== Vmo1 (Vitelline membrane outer layer protein 1 homolog) in Mus musculus [Q5SXG7] ==

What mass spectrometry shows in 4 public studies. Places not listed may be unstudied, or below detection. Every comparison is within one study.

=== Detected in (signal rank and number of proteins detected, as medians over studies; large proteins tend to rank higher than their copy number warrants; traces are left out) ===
- saliva	#260 of 2700 (1 study)
- urine	#530 of 2000 (1 study)
- cerebrospinal fluid	#1400 of 2100 (2 studies, 1200 to 1500)

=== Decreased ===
- proximal tubule megalin deletion vs Cre-negative control, before cardiac arrest and CPR, in 24 h urine collections from adult LRP2(fl/fl);apoE-Cre mice: 2.4× (n=2)